Kinesin-like protein KIN-5D (KIN5D) in Arabidopsis thaliana

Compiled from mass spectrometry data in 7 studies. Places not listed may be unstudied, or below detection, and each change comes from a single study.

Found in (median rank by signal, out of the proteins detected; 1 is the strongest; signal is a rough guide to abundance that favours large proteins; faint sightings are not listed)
seedling | #2700 of 5800 (3 studies, 2400 to 2700)
cell suspension culture | #3300 of 4800 (1 study)

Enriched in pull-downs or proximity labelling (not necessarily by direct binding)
streptavidin pull-downs from biotin-treated rhm1-1 mutant seedlings expressing TurboID-YFP-LTI6b vs streptavidin pull-downs from biotin-treated rhm1-1 mutant seedlings without TurboID construct; TurboID-YFP-LTI6b pull-down vs untagged rhm1-1 background: quantified only in LTI6b in rhm1-1 (n=3)
streptavidin pull-downs from 7-day-old Arabidopsis thaliana seedlings expressing TurboID-Venus-ROP6 vs streptavidin pull-downs from 7-day-old Arabidopsis thaliana seedlings expressing TurboID-YFP; TurboID-ROP6 pull-down vs TurboID-YFP alone, both IAA-treated: 3.7x (n=3)

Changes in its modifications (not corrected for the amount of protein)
T19 phosphorylation (Q9LZU5): Arabidopsis thaliana suspension cell cultures; phosphate vs phosphate-starved: 4.9x higher (n=4)
T19 phosphorylation (Q9LZU5): Arabidopsis thaliana suspension cell cultures; phosphite vs phosphate-starved: 5.4x higher (n=3)